## A4galt – Lactosylceramide 4-alpha-galactosyltransferase, Mus musculus

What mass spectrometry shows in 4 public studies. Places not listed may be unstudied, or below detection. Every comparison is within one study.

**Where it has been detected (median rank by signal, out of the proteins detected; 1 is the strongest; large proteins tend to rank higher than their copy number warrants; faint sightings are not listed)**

C2C12 cells — #4800 of 7200 (1 study)
embryonic fibroblasts — #5600 of 9000 (1 study)

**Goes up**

ischemia-reperfusion injury vs sham, both on methionine-deprived diet, in kidney of male mice: 2.7× (n=3)
postnatal day 5 vs day 2, in oocytes isolated from mouse ovaries: quantified only in P5 (n=6)